PA14_15770 (NGG1p interacting factor NIF3), Pseudomonas aeruginosa [A0A0H2ZF17]

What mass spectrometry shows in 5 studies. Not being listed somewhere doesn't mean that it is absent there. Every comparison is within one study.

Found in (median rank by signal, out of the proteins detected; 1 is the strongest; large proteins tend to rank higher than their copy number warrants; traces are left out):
- cultured cells — #1600 of 2700 (3 studies, 1500 to 1700)

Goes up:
- 10 µM calprotectin vs untreated — Pseudomonas aeruginosa PA14 cells grown in metal-replete chemically defined medium — 1.6× (n=5)
- 6 h vs 1 h of growth — Pseudomonas aeruginosa PA14 liquid cultures — 2.1× (n=4)

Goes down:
- nutrient-replete growth vs 48 h nitrogen starvation — Pseudomonas aeruginosa UCBPP-PA14 cells in MOPS minimal medium — 1.7× (n=4)